## Cortex of 5xFAD versus wild-type mice at 5 months of age

The 5xFAD mouse expresses mutant human APP and PSEN1 in neurons and accumulates amyloid-beta 42 aggregates in the brain. Here, cortex from 5-month-old transgenic mice is compared with cortex from wild-type controls of the same age.

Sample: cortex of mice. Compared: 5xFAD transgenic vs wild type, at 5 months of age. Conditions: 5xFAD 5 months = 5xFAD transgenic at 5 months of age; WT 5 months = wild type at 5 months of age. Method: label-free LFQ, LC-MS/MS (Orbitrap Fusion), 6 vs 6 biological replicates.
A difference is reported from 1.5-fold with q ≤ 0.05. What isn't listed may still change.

Of 4149 proteins compared, 2 were higher and none lower in “5xFAD 5 months” than in “WT 5 months”.

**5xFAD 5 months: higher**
id	protein name	fold	same direction in
APP695mut		2x	6/6
App	Amyloid-beta precursor protein	1.6x	6/6

Amyloid precursor protein is higher in transgenic cortex, including peptides specific to the mutant human APP695 transgene. This reflects the transgene itself, not a downstream response.